Immediate early response gene 2 protein (IER2) in Homo sapiens [Q9BTL4]

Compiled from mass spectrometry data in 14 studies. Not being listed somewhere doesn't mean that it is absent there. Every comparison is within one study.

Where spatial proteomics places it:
* nucleus: NCI-H1975 cells, NCI-H2009 cells

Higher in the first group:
* auxin-induced UPF1 depletion (12 h) vs DMSO, in human HCT116 cells with auxin-inducible degron-tagged UPF1: 1.8-fold (n=3)
* auxin-induced UPF1 depletion (15 h) vs DMSO, in human HCT116 cells with auxin-inducible degron-tagged UPF1: 1.7-fold (n=5)
* auxin-induced UPF1 depletion (18 h) vs DMSO, in human HCT116 cells with auxin-inducible degron-tagged UPF1: 1.7-fold (n=5)
* auxin-induced UPF1 depletion (24 h) vs DMSO, in human HCT116 cells with auxin-inducible degron-tagged UPF1: 2.6-fold (n=4)
* MG132 vs DMSO in cysteine-free medium, in human HEK293T cells: quantified only in MG132 cys-free (n=4)
* elesclomol with CuCl2 vs vehicle (DMSO), in human HT-1080 fibrosarcoma cells: 8.6-fold (n=3)
* 10 mM FAC with copper vs 10 mM FAC alone, in human Huh7 hepatoma cells: 1.6-fold (n=4)
* 8 uM Bortezomib (4 h) vs untreated, proliferative cells, in human IMR90 lung fibroblasts: 18-fold (n=4)
* 8 uM Bortezomib (4 h) vs untreated, senescent cells, in human IMR90 lung fibroblasts: 8.5-fold (n=4)
* erdafitinib-resistant vs parental, in human JMSU1 bladder cancer cells: 2.7-fold (n=3)
* PS-341 (bortezomib, 24 h) vs untreated, in naive T cells from human blood, rested in culture for 24 h: quantified only in Naive PS-341 (n=3)
* 100 nM carfilzomib (4 h) vs DMSO, in human OPM2 multiple myeloma cells: 4-fold (n=3)
* 3 nM carfilzomib (16 h) vs DMSO, in human OPM2 multiple myeloma cells: 6.2-fold (n=3)

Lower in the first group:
* DMAG-17 (3 days) vs untreated, in proliferative early-passage human IMR90 lung fibroblasts: quantified only in untreated (n=3)
* replicative senescence vs proliferative, both treated with 8 uM Bortezomib for 4 h, in human IMR90 lung fibroblasts: 1.5-fold (n=4)
* sotorasib (5 days) vs DMSO, in human pancreatic ductal adenocarcinoma cells: 2.6-fold (n=3)
* sotorasib plus JWJ-01-306 vs sotorasib alone (5 days), in human pancreatic ductal adenocarcinoma cells: 1.8-fold (n=3)
* compound T (48 h) vs DMSO, in human PC3 cells: 2.2-fold (n=3)

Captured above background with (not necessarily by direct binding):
* TurboID-TRIM52 pull-down vs TurboID-EGFP pull-down, both with epoxomicin, in streptavidin pull-downs of biotinylated proteins from human RKO cells expressing TurboID-TRIM52 vs streptavidin pull-downs of biotinylated proteins from human RKO cells expressing TurboID-EGFP: quantified only in TRIM52 epoxomicin (n=3)

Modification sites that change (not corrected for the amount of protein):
* S126 phosphorylation (Q9BTL4): 30 min anti-IgM stimulation vs unstimulated, both with DMSO solvent, in human BL-2 Burkitt lymphoma cells: 1.9-fold higher (n=2)
* S126 phosphorylation (Q9BTL4): SCF (30 min) vs untreated, in human skin-derived mast cells cultured from skin: quantified only in SCF 30 min (n=3)
* S126 phosphorylation (Q9BTL4): SCF (30 min) vs untreated, in human skin-derived mast cells cultured from foreskin tissue: quantified only in SCF 30 min (n=3)
* S183 phosphorylation (Q9BTL4): SCF (30 min) vs untreated, in human skin-derived mast cells cultured from skin: quantified only in SCF 30 min (n=3)
* S183 phosphorylation (Q9BTL4): SCF (30 min) vs untreated, in human skin-derived mast cells cultured from foreskin tissue: quantified only in SCF 30 min (n=3)